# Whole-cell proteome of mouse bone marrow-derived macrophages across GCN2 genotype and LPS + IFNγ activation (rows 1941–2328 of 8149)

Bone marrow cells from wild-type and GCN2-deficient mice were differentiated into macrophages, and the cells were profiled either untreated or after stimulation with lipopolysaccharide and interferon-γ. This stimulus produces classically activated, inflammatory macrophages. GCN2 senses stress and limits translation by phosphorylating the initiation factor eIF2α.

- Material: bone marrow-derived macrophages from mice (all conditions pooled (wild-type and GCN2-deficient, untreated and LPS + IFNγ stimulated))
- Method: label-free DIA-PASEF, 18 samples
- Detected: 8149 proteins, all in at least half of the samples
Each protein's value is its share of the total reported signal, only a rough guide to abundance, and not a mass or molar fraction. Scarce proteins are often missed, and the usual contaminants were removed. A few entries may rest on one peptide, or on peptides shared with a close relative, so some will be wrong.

gene	description	amount (ppm)
Dnmt3a	DNA (cytosine-5)-methyltransferase 3A	80
Ppard	Peroxisome proliferator-activated receptor delta	80
Pmpca	Mitochondrial-processing peptidase subunit alpha	80
Rbm17	Splicing factor 45	80
Ndufv2	NADH dehydrogenase [ubiquinone] flavoprotein 2, mitochondrial	80
Ebp	3-beta-hydroxysteroid-Delta(8),Delta(7)-isomerase	79
Aup1	Lipid droplet-regulating VLDL assembly factor AUP1	79
Dync1i2	Cytoplasmic dynein 1 intermediate chain 2	79
Tomm34	Mitochondrial import receptor subunit TOM34	79
Eif3m	Eukaryotic translation initiation factor 3 subunit M	79
Gatd3	Glutamine amidotransferase-like class 1 domain-containing protein 3, mitochondrial	79
Slamf7	SLAM family member 7	79
Septin11	Septin-11	79
Ppp6c	Serine/threonine-protein phosphatase 6 catalytic subunit	79
Chmp3	Charged multivesicular body protein 3	79
Usp24	Ubiquitin carboxyl-terminal hydrolase 24	79
Rab3gap1	Rab3 GTPase-activating protein catalytic subunit	79
Exoc8	Exocyst complex component 8	79
Tmx4	Thioredoxin-related transmembrane protein 4	79
Xrn2	5'-3' exoribonuclease 2	79
Sart3	Spliceosome associated factor 3, U4/U6 recycling protein	79
Galnt2	Polypeptide N-acetylgalactosaminyltransferase 2	79
Exoc2	Exocyst complex component 2	79
Prpf6	Pre-mRNA-processing factor 6	79
Ifit3	Interferon-induced protein with tetratricopeptide repeats 3	79
Trim25	E3 ubiquitin/ISG15 ligase TRIM25	79
Kif13b	Kinesin family member 13B	79
Gphn	Gephyrin	79
Lnpk	Endoplasmic reticulum junction formation protein lunapark	79
Tomm22	Mitochondrial import receptor subunit TOM22 homolog	79
Tlr7	Toll-like receptor 7	79
Nipbl	Nipped-B-like protein	79
Washc3	WASH complex subunit 3	78
Arglu1	Arginine and glutamate-rich protein 1	78
Uqcr10	Cytochrome b-c1 complex subunit 9	78
Dok1	Docking protein 1	78
Chchd2	Coiled-coil-helix-coiled-coil-helix domain-containing protein 2	78
Setd3	Actin-histidine N-methyltransferase	78
Timm44	Mitochondrial import inner membrane translocase subunit TIM44	78
Rassf4	Ras association domain-containing protein 4	78
Sqor	Sulfide:quinone oxidoreductase, mitochondrial	78
Gorasp2	Golgi reassembly-stacking protein 2	78
Ndufb5	NADH dehydrogenase [ubiquinone] 1 beta subcomplex subunit 5, mitochondrial	78
Wdr5	WD repeat-containing protein 5	78
Hibadh	3-hydroxyisobutyrate dehydrogenase, mitochondrial	78
Smc2	Structural maintenance of chromosomes protein 2	78
Lman1	Protein ERGIC-53	78
Cc2d1a	Coiled-coil and C2 domain-containing protein 1A	78
Gmpr2	GMP reductase 2	78
Degs1	Sphingolipid delta(4)-desaturase DES1	78
Fkbp8	Peptidyl-prolyl cis-trans isomerase FKBP8	78
Ivd	Isovaleryl-CoA dehydrogenase, mitochondrial	78
Ythdf2	YTH domain-containing family protein 2	78
Uchl5	Ubiquitin carboxyl-terminal hydrolase isozyme L5	77
Vps39	Vam6/Vps39-like protein	77
Pttg1ip	Pituitary tumor-transforming gene 1 protein-interacting protein	77
Golga3	Golgin subfamily A member 3	77
Ppm1g	Protein phosphatase 1G	77
Aldh16a1	Aldehyde dehydrogenase family 16 member A1	77
Htt	Huntingtin	77
Ech1	Delta(3,5)-Delta(2,4)-dienoyl-CoA isomerase, mitochondrial	77
Eya3	Eyes absent homolog	77
Dnajc7	DnaJ homolog subfamily C member 7	77
Pef1	Peflin	77
Sin3a	Paired amphipathic helix protein Sin3a	77
Slc12a6	Solute carrier family 12 member 6	77
Pofut1	GDP-fucose protein O-fucosyltransferase 1	77
Trim21	E3 ubiquitin-protein ligase TRIM21	77
Cops2	COP9 signalosome complex subunit 2	77
Acot2	Acyl-coenzyme A thioesterase 2, mitochondrial	77
Rnps1	RNA-binding protein with serine-rich domain 1	76
Eml2	Echinoderm microtubule-associated protein-like 2	76
Baz2a	Bromodomain adjacent to zinc finger domain protein 2A	76
Me1	NADP-dependent malic enzyme	76
Pak3	Serine/threonine-protein kinase PAK 3	76
Ndufs7	NADH dehydrogenase [ubiquinone] iron-sulfur protein 7, mitochondrial	76
Fcho2	F-BAR domain only protein 2	76
Lamtor3	Ragulator complex protein LAMTOR3	76
Pea15	Astrocytic phosphoprotein PEA-15	76
Arhgap9	Rho GTPase-activating protein 9	76
Lsm2	U6 snRNA-associated Sm-like protein LSm2	76
Coro2a	Coronin-2A	76
Kpna6	Importin subunit alpha-7	76
Diaph2	Protein diaphanous homolog 2	76
Scamp3	Secretory carrier-associated membrane protein 3	76
Helz2	3'-5' exoribonuclease HELZ2	76
Gnai3	Guanine nucleotide-binding protein G(i) subunit alpha-3	76
Commd9	COMM domain-containing protein 9	76
Septin8	Septin-8	76
Slc4a2	Anion exchange protein 2	76
Nop58	Nucleolar protein 58	76
Snx4	Sorting nexin-4	75
Man2a1	Alpha-mannosidase 2	75
Sec16a	Protein transport protein Sec16A	75
Psme3	Proteasome activator complex subunit 3	75
Nek9	Serine/threonine-protein kinase Nek9	75
Rangap1	Ran GTPase-activating protein 1	75
Ndufa10	NADH dehydrogenase [ubiquinone] 1 alpha subcomplex subunit 10, mitochondrial	75
Trappc5	Trafficking protein particle complex subunit 5	75
Scly	Selenocysteine lyase	75
Sphk2	Sphingosine kinase 2	75
Trappc8	Trafficking protein particle complex 8	75
Dok2	Docking protein 2	75
Pik3r1	Phosphatidylinositol 3-kinase regulatory subunit alpha	75
Usp8	Ubiquitin carboxyl-terminal hydrolase 8	75
Fxr1	RNA-binding protein FXR1	75
Gapvd1	GTPase-activating protein and VPS9 domain-containing protein 1	75
Ecpas	Proteasome adapter and scaffold protein ECM29	75
Alg5	Dolichyl-phosphate beta-glucosyltransferase	75
0610010K14Rik	RIKEN cDNA 0610010K14 gene	75
Gga3	ADP-ribosylation factor-binding protein GGA3	75
Mtx1	Metaxin-1	75
Snw1	SNW domain-containing protein 1	75
Specc1	Cytospin-B	75
Hspa1a	Heat shock 70 kDa protein 1A	74
Mapkapk2	MAP kinase-activated protein kinase 2	74
Scyl1	N-terminal kinase-like protein	74
Vps26c	Vacuolar protein sorting-associated protein 26C	74
Htra2	Serine protease HTRA2, mitochondrial	74
Suclg2	Succinate--CoA ligase [GDP-forming] subunit beta, mitochondrial	74
Parp3	Protein mono-ADP-ribosyltransferase PARP3	74
Rfc4	Replication factor C subunit 4	74
Babam1	BRISC and BRCA1-A complex member 1	74
Gmppb	Mannose-1-phosphate guanylyltransferase catalytic subunit beta	74
Hspbp1	Hsp70-binding protein 1	74
Katna1	Katanin p60 ATPase-containing subunit A1	74
Rufy3	Protein RUFY3	74
Wdfy2	WD repeat and FYVE domain-containing protein 2	74
Rnf13	E3 ubiquitin-protein ligase RNF13	74
Fbrs	Probable fibrosin-1	74
Pstpip2	Proline-serine-threonine phosphatase-interacting protein 2	74
Ubqln1	Ubiquilin-1	74
Fubp3	Far upstream element (FUSE)-binding protein 3	74
Atrx	Transcriptional regulator ATRX	74
Mta3	Metastasis-associated protein MTA3	74
Epsti1	Epithelial-stromal interaction protein 1	74
Myo18a	Unconventional myosin-XVIIIa	74
Sptlc1	Serine palmitoyltransferase 1	73
Dennd4b	DENN domain-containing protein 4B	73
Mien1	Migration and invasion enhancer 1	73
Sgms1	Phosphatidylcholine:ceramide cholinephosphotransferase 1	73
Ctps2	CTP synthase 2	73
Snrpc	U1 small nuclear ribonucleoprotein C	73
Atp6ap1	V-type proton ATPase subunit S1	73
Aldh3b1	Aldehyde dehydrogenase family 3 member B1	73
Syne2	Nesprin-2	73
Cnp	2',3'-cyclic-nucleotide 3'-phosphodiesterase	73
Bcap31	B-cell receptor-associated protein 31	73
Ube2l6	Ubiquitin/ISG15-conjugating enzyme E2 L6	73
Speg	Striated muscle-specific serine/threonine-protein kinase	73
Epx	Eosinophil peroxidase	73
Acap2	Arf-GAP with coiled-coil, ANK repeat and PH domain-containing protein 2	73
Tram1	Translocating chain-associated membrane protein 1	73
Ddx23	RNA helicase	73
Ubl5	Ubiquitin-like protein 5	73
Nit2	Omega-amidase NIT2	73
Mbd2	Methyl-CpG-binding domain protein 2	73
Paip1	Polyadenylate-binding protein-interacting protein 1	72
Derl1	Derlin-1	72
Sgsm2	Small G protein signaling modulator 2	72
Naa50	N-alpha-acetyltransferase 50	72
Arhgef2	Rho guanine nucleotide exchange factor 2	72
Babam2	BRISC and BRCA1-A complex member 2	72
Gabarapl2	Gamma-aminobutyric acid receptor-associated protein-like 2	72
Armc10	Armadillo repeat-containing protein 10	72
Tradd	Tumor necrosis factor receptor type 1-associated DEATH domain protein	72
Hagh	Hydroxyacylglutathione hydrolase, mitochondrial	72
Lactb	Serine beta-lactamase-like protein LACTB, mitochondrial	72
Cers2	Ceramide synthase 2	71
Cps1	Carbamoyl-phosphate synthase [ammonia], mitochondrial	71
Ctbp1	C-terminal-binding protein 1	71
Lrrc40	Leucine-rich repeat-containing protein 40	71
C1qb	Complement C1q subcomponent subunit B	71
Fkbp4	Peptidyl-prolyl cis-trans isomerase FKBP4	71
Spp1	Osteopontin	71
Mfng	Beta-1,3-N-acetylglucosaminyltransferase manic fringe	71
Gripap1	GRIP1-associated protein 1	71
Atp5f1d	ATP synthase F(1) complex subunit delta, mitochondrial	71
Clec12a	C-type lectin domain family 12 member A	71
Cyb5r1	NADH-cytochrome b5 reductase 1	71
Ndrg1	Protein NDRG1	71
Srgap2	SLIT-ROBO Rho GTPase-activating protein 2	71
Larp4b	La-related protein 4B	71
Osbp2	Oxysterol-binding protein 2	71
Naa25	N-alpha-acetyltransferase 25, NatB auxiliary subunit	71
Cggbp1	CGG triplet repeat-binding protein 1	71
Myd88	Myeloid differentiation primary response protein MyD88	71
Cep170	Centrosomal protein of 170 kDa	71
Rab31	Ras-related protein Rab-31	71
Mlkl	Mixed lineage kinase domain-like protein	71
Cuta	Protein CutA	71
Nhlrc3	NHL repeat-containing protein 3	70
Txnrd2	Thioredoxin-disulfide reductase	70
Slfn8	Schlafen family member 8	70
Ndufb1	NADH dehydrogenase [ubiquinone] 1 beta subcomplex subunit 1	70
Abcb1b	ATP-dependent translocase ABCB1	70
Rbbp5	Retinoblastoma-binding protein 5	70
Hmbs	Porphobilinogen deaminase	70
Med1	Mediator of RNA polymerase II transcription subunit 1	70
Bag6	Large proline-rich protein BAG6	70
Gas7	Growth arrest-specific protein 7	70
Itm2b	Integral membrane protein 2B	70
Lima1	LIM domain and actin-binding protein 1	70
Card9	Caspase recruitment domain-containing protein 9	70
Srsf5	Serine/arginine-rich splicing factor 5	70
Rab4b	Ras-related protein Rab-4B	70
Inpp5f	Phosphatidylinositide phosphatase SAC2	70
Commd8	COMM domain-containing protein 8	70
Aldh1l1	Cytosolic 10-formyltetrahydrofolate dehydrogenase	70
Fndc3a	Fibronectin type-III domain-containing protein 3A	70
Ndufab1	Acyl carrier protein, mitochondrial	70
Sf3b6	Splicing factor 3B subunit 6	70
Rp2	Protein XRP2	69
Smarca4	SWI/SNF-related matrix-associated actin-dependent regulator of chromatin subfamily A member 4	69
Stub1	E3 ubiquitin-protein ligase CHIP	69
Crlf3	Cytokine receptor-like factor 3	69
Npm1	Nucleophosmin	69
Acadsb	Short/branched chain specific acyl-CoA dehydrogenase, mitochondrial	69
Smc1a	Structural maintenance of chromosomes protein 1A	69
Prrc2c	Protein PRRC2C	69
Ndufa6	NADH dehydrogenase [ubiquinone] 1 alpha subcomplex subunit 6	69
Tnpo3	Transportin-3	69
Gem	GTP-binding protein GEM	69
Abcf2	ATP-binding cassette sub-family F member 2	69
Ythdf3	YTH domain-containing family protein 3	69
Ncoa7	Nuclear receptor coactivator 7	69
Slc28a2	Sodium/nucleoside cotransporter 2	69
Usp39	Ubiquitin carboxyl-terminal hydrolase 39	69
Nrp1	Neuropilin-1	69
Drap1	Dr1-associated corepressor	69
Ncapd2	Condensin complex subunit 1	69
Otulinl	Inactive ubiquitin thioesterase OTULINL	69
Ppp2r5d	Serine/threonine-protein phosphatase 2A 56 kDa regulatory subunit	69
Dhdh	Trans-1,2-dihydrobenzene-1,2-diol dehydrogenase	68
Wdr91	WD repeat-containing protein 91	68
Ncbp2	Nuclear cap-binding protein subunit 2	68
Cd2ap	CD2-associated protein	68
Soat1	Sterol O-acyltransferase 1	68
Btf3l4	Transcription factor BTF3 homolog 4	68
Tmem123	Porimin	68
Mapre2	Microtubule-associated protein RP/EB family member 2	68
Col4a5	Collagen, type IV, alpha 5	68
Osbpl11	Oxysterol-binding protein-related protein 11	68
Spag9	C-Jun-amino-terminal kinase-interacting protein 4	68
Pip4k2a	Phosphatidylinositol 5-phosphate 4-kinase type-2 alpha	68
Timm9	Mitochondrial import inner membrane translocase subunit Tim9	68
Usp7	Ubiquitin carboxyl-terminal hydrolase 7	68
Gstp1	Glutathione S-transferase P 1	68
Rbbp9	Serine hydrolase RBBP9	68
Tomm40	Mitochondrial import receptor subunit TOM40 homolog	68
Ppp4r1	Serine/threonine-protein phosphatase 4 regulatory subunit 1	68
Aldh18a1	Delta-1-pyrroline-5-carboxylate synthase	68
Chd4	Chromodomain-helicase-DNA-binding protein 4	68
Ppfibp2	Liprin-beta-2	68
Dhrs4	Dehydrogenase/reductase SDR family member 4	68
Mfsd10	Major facilitator superfamily domain-containing protein 10	68
Nek7	Serine/threonine-protein kinase Nek7	67
Mgst3	Glutathione S-transferase 3, mitochondrial	67
Dhrs7	Dehydrogenase/reductase SDR family member 7	67
Pdlim4	PDZ and LIM domain protein 4	67
Apoo	MICOS complex subunit Mic26	67
Tnfaip2	Tumor necrosis factor alpha-induced protein 2	67
Papola	Poly(A) polymerase alpha	67
Stxbp5	Syntaxin-binding protein 5	67
Exoc3	Exocyst complex component 3	67
Smg8	Nonsense-mediated mRNA decay factor SMG8	67
Ptp4a2	Protein tyrosine phosphatase type IVA 2	67
Bzw2	eIF5-mimic protein 1	67
Ndufa5	NADH dehydrogenase [ubiquinone] 1 alpha subcomplex subunit 5	67
Vnn3	Vascular non-inflammatory molecule 3	67
Ascc3	Activating signal cointegrator 1 complex subunit 3	67
Snx27	Sorting nexin-27	67
Plekha2	Pleckstrin homology domain-containing family A member 2	67
Slc7a2	Cationic amino acid transporter 2	67
Idh3g	Isocitrate dehydrogenase [NAD] subunit gamma 1, mitochondrial	67
Thop1	Thimet oligopeptidase	67
Tcerg1	Transcription elongation regulator 1	67
Irgm2	Immunity-related GTPase family M protein 2	66
Itsn1	Intersectin-1	66
Gtpbp4	GTP-binding protein 4	66
Tmed4	Transmembrane emp24 domain-containing protein 4	66
Supt4h1a/Supt4h1b	Transcription elongation factor SPT4-A	66
Dctn4	Dynactin subunit 4	66
Nab2	NGFI-A-binding protein 2	66
Vps13c	Intermembrane lipid transfer protein VPS13C	66
Mcrip1	Mapk-regulated corepressor-interacting protein 1	66
Adgre5	Adhesion G protein-coupled receptor E5	66
Baz1a	Bromodomain adjacent to zinc finger domain protein 1A	66
Arpc5l	Actin-related protein 2/3 complex subunit 5-like protein	66
Ndufa2	NADH dehydrogenase [ubiquinone] 1 alpha subcomplex subunit 2	66
Cbr2	Carbonyl reductase [NADPH] 2	66
Pfkfb3	6-phosphofructo-2-kinase	66
Gcsh	Glycine cleavage system H protein, mitochondrial	66
Cdk1	Cyclin-dependent kinase 1	65
Parp4	Protein mono-ADP-ribosyltransferase PARP4	65
Cops5	COP9 signalosome complex subunit 5	65
Atxn10	Ataxin-10	65
Wdr77	Methylosome protein WDR77	65
Pspc1	Paraspeckle component 1	65
Exosc3	Exosome complex component RRP40	65
Dctn1	Dynactin subunit 1	65
Mapk8	Mitogen-activated protein kinase	65
Ripk1	Receptor-interacting serine/threonine-protein kinase 1	65
Ndufs2	NADH dehydrogenase [ubiquinone] iron-sulfur protein 2, mitochondrial	65
Aldh6a1	Methylmalonate-semialdehyde/malonate-semialdehyde dehydrogenase [acylating], mitochondrial	65
Acsf2	Medium-chain acyl-CoA ligase ACSF2, mitochondrial	65
Map2k4	Dual specificity mitogen-activated protein kinase kinase 4	65
Wdfy4	WD repeat- and FYVE domain-containing protein 4	65
Tiprl	TIP41-like protein	65
Slc44a2	Choline transporter-like protein 2	65
Nup107	Nuclear pore complex protein Nup107	65
Ly6e	Lymphocyte antigen 6E	65
Cog3	Component of oligomeric Golgi complex 3	65
Prmt5	Protein arginine N-methyltransferase 5	64
Aldh4a1	Delta-1-pyrroline-5-carboxylate dehydrogenase, mitochondrial	64
FAM120A	Constitutive coactivator of PPAR-gamma-like protein 1	64
Gins2	DNA replication complex GINS protein PSF2	64
H2-Q7	H-2 class I histocompatibility antigen, Q7 alpha chain	64
Mprip	Myosin phosphatase Rho-interacting protein	64
Scyl2	SCY1-like protein 2	64
Ric8a	Chaperone Ric-8A	64
Cryzl1	Quinone oxidoreductase-like protein 1	64
Tbc1d5	TBC1 domain family member 5	64
Anks1a	Ankyrin repeat and SAM domain-containing protein 1A	64
Ctps1	CTP synthase 1	64
Sec62	Translocation protein SEC62	64
Dhrs7b	Dehydrogenase/reductase SDR family member 7B	64
Bcl10	B-cell lymphoma/leukemia 10	64
Mcts1	Malignant T-cell-amplified sequence 1	64
Chmp1b1	Charged multivesicular body protein 1B1	64
Pqbp1	Polyglutamine-binding protein 1	64
Rfk	Riboflavin kinase	64
Vmp1	Vacuole membrane protein 1	64
Git2	ARF GTPase-activating protein GIT2	64
Prorsd1	Prolyl-tRNA synthetase associated domain-containing protein 1	64
Ckap5	Cytoskeleton-associated protein 5	64
Fxyd5	FXYD domain-containing ion transport regulator 5	64
Polr2b	DNA-directed RNA polymerase II subunit RPB2	64
Prpf4	U4/U6 small nuclear ribonucleoprotein Prp4	64
Chordc1	Cysteine and histidine-rich domain-containing protein 1	64
Nptn	Neuroplastin	64
Ttll12	Tubulin--tyrosine ligase-like protein 12	64
Sympk	Symplekin	63
Pnn	Pinin	63
Trappc6a	Trafficking protein particle complex subunit 6A	63
Bpnt1	3'(2'),5'-bisphosphate nucleotidase 1	63
Ado	2-aminoethanethiol dioxygenase	63
Myl12b	Myosin regulatory light chain 12B	63
Ube2e3/Ube2e2	Ubiquitin-conjugating enzyme E2 E3	63
Nif3l1	NIF3-like protein 1	63
Ap1s1	AP-1 complex subunit sigma-1A	63
Stard5	StAR-related lipid transfer protein 5	63
Aarsd1	Alanyl-tRNA editing protein Aarsd1	63
Tmem256	Transmembrane protein 256	63
Aimp2	Aminoacyl tRNA synthase complex-interacting multifunctional protein 2	63
Nae1	NEDD8-activating enzyme E1 regulatory subunit	63
Smarce1	SWI/SNF-related matrix-associated actin-dependent regulator of chromatin subfamily E member 1	63
Lrrc57	Leucine-rich repeat-containing protein 57	63
Mia3	Transport and Golgi organization protein 1 homolog	63
Rab11fip5	Rab11 family-interacting protein 5	63
Map4k4	Mitogen-activated protein kinase kinase kinase kinase 4	63
Bphl	Serine hydrolase BPHL	63
Strn	Striatin	63
Eef1e1	Eukaryotic translation elongation factor 1 epsilon-1	63
Snx6	Sorting nexin-6	62
Ppp2r5e	Serine/threonine-protein phosphatase 2A 56 kDa regulatory subunit epsilon isoform	62
Ndufb3	NADH dehydrogenase [ubiquinone] 1 beta subcomplex subunit 3	62
Procr	Endothelial protein C receptor	62
Tax1bp1	Tax1-binding protein 1 homolog	62
Bicd2	Protein bicaudal D homolog 2	62
Agk	Acylglycerol kinase, mitochondrial	62
Stx3	Syntaxin-3	62
Stim1	Stromal interaction molecule 1	62
Dnmt1	DNA (cytosine-5)-methyltransferase 1	62
Herc6	E3 ISG15--protein ligase Herc6	62
Usp15	Ubiquitin carboxyl-terminal hydrolase 15	62
Icam2	Intercellular adhesion molecule 2	62
Mrpl45	Large ribosomal subunit protein mL45	62
Anapc7	Anaphase-promoting complex subunit 7	62
Rheb	GTP-binding protein Rheb	62
Emc4	ER membrane protein complex subunit 4	62
Trip10	Cdc42-interacting protein 4	62
Mrps34	Small ribosomal subunit protein mS34	62
Slc66a3	Solute carrier family 66 member 3	62
mt-Nd3	NADH-ubiquinone oxidoreductase chain 3	62
Vps41	Vacuolar protein sorting-associated protein 41 homolog	61
Heatr5a	HEAT repeat-containing protein 5A	61
Arhgap18	Rho GTPase-activating protein 18	61